Rattus norvegicus Tbca (Tubulin-specific chaperone A)

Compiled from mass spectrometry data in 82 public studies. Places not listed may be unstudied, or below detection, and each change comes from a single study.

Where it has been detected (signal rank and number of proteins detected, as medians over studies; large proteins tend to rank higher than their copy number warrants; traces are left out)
  spermatids | no. 64 of 4200 (1 study)
  spermatocytes | no. 70 of 4300 (1 study)
  testis | no. 110 of 3000 (4 studies, 87 to 150)
  heart primordium | no. 250 of 7200 (1 study)
  INS-1 832/13 cells | no. 180 of 3200 (1 study)
  primitive heart tube | no. 270 of 7100 (1 study)
  cultured neuronal cells | no. 380 of 6300 (1 study)
  PC12 cells | no. 320 of 3600 (3 studies, 170 to 880)
  glomerulus | no. 450 of 6200 (1 study)
  spleen | no. 310 of 2600 (1 study)
  Sertoli cells | no. 430 of 4400 (1 study)
  kidney tubules | no. 540 of 5900 (1 study)
  lung | no. 610 of 5100 (3 studies, 510 to 700)
  bone marrow mesenchymal stromal cells | no. 740 of 7300 (1 study)
  INS-1E cells | no. 700 of 6300 (2 studies, 540 to 870)
  oligodendrocyte precursor cells | no. 630 of 3400 (1 study)
  C6 cells | no. 410 of 1300 (1 study)
  cerebellar white matter | no. 810 of 4900 (1 study)
  skeletal muscle | no. 590 of 2600 (2 studies, 550 to 630)
  cortical neurons | no. 680 of 3300 (2 studies, 470 to 880)
  trigeminal ganglion | no. 820 of 4800 (1 study)
  kidney | no. 740 of 4000 (6 studies, 540 to 1300)
  spinal cord | no. 880 of 5500 (4 studies, 440 to 2000)
  cerebellum molecular layer | no. 850 of 5100 (1 study)
  heart | no. 820 of 4100 (10 studies, middle half 570 to 1100)
  RCS cells | no. 800 of 3400 (1 study)
  cardiomyocytes | no. 880 of 4000 (3 studies, 390 to 2000)
  cardiac fibroblasts | no. 740 of 2800 (1 study)
  liver | no. 820 of 3300 (12 studies, middle half 670 to 1100)
  skin | no. 480 of 780 (1 study)
  primary hepatocytes | no. 800 of 2200 (1 study)
  lateral septum | no. 1100 of 3800 (1 study)
  right ventricle | no. 1300 of 5300 (1 study)
  frontal cortex | no. 1400 of 5800 (2 studies, 860 to 2000)
  nucleus accumbens | no. 1400 of 5900 (2 studies)
  muscle | no. 760 of 1400 (1 study)
  hippocampus | no. 1400 of 4600 (8 studies, middle half 1100 to 1600)
  colon | no. 860 of 1800 (1 study)
  astrocytes | no. 1200 of 3700 (1 study)
  heart left ventricle | no. 1200 of 3400 (3 studies, 1200 to 1600)
  right atrium | no. 1600 of 5700 (1 study)
  visual cortex | no. 960 of 1900 (1 study)
  brain | no. 1300 of 3200 (7 studies, 920 to 2300)
  heart ventricle | no. 1100 of 2100 (1 study)
  thymus | no. 1400 of 3800 (1 study)
  left ventricle | no. 1800 of 5400 (1 study)
  submandibular gland | no. 1700 of 4700 (1 study)
  neurointermediate lobe of pituitary | no. 2200 of 7400 (2 studies, 1800 to 2500)
  left atrium | no. 2000 of 5600 (1 study)
  INS-1 cells | no. 1900 of 5000 (1 study)
  spinal dorsal horn | no. 1100 of 1700 (1 study)
  cerebral cortex | no. 1800 of 3900 (1 study)
  urine | no. 1200 of 1900 (1 study)
  medial amygdala | no. 2000 of 4500 (1 study)
  ovary | no. 1600 of 2400 (1 study)
  neocortex | no. 2100 of 3300 (1 study)
  medial prefrontal cortex | no. 2500 of 4500 (1 study)

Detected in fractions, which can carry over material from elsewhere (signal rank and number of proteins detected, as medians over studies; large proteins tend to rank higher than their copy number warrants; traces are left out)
  INS-1E cells, cytoplasm | no. 260 of 6800 (1 study)

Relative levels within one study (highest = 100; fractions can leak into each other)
  right ventricle 100, right atrium 65, left ventricle 58, left atrium 38
  testis 100, spleen 36, liver 34, kidney 21, down to brain 10
  testis 100, kidney 26, lung 16, skeletal muscle 15
  testis 100, liver 29, kidney 23, brain 15
  tumor cell spheroids 100, angiotumoroids 74, microvascular fragment spheroids 45
  fractions of INS-1E cells: cytoplasm 100, whole 21, nucleus 2, membranes 1

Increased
  angiotumoroid (tumor cells plus microvascular fragments) vs microvascular fragment spheroid, in angiotumoroids of primary rat breast tumor cells co-cultured with adipose-derived microvascular fragments in low-attachment culture vs spheroids of rat adipose-derived microvascular fragments grown in low-attachment culture: 1.6x (n=4)
  ZSF1 obese HFpEF vs WKY control, in liver of rats: 1.7x (n=5)

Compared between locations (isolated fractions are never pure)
  brain vs liver, in Rattus norvegicus: 2x lower (n=3)
  defect callus with scaffold vs contralateral bone, diabetic rats, 21 days, in femoral bone tissue of rats: 1.5x higher (n=4)
  cytoplasm vs total lysate, in Rattus norvegicus INS-1E cells: 3.4x higher (n=3)
  membrane fraction vs total lysate, in Rattus norvegicus INS-1E cells: 33x lower (n=3)
  nucleus vs total lysate, in Rattus norvegicus INS-1E cells: 8.8x lower (n=3)
  liver vs brain, in Rattus norvegicus: 3.2x higher (n=8, technical repeats)
  lung vs kidney, in Rattus norvegicus: 1.7x lower (n=4)
  skeletal muscle vs liver, both fresh frozen, in Rattus norvegicus: 1.9x lower (n=4)
  testis vs liver, both fresh frozen, in Rattus norvegicus: 5x higher (n=4)
  testis vs kidney, in Rattus norvegicus: 4x higher (n=4)
  testis vs liver, in Rattus norvegicus: 2.6x higher (n=3)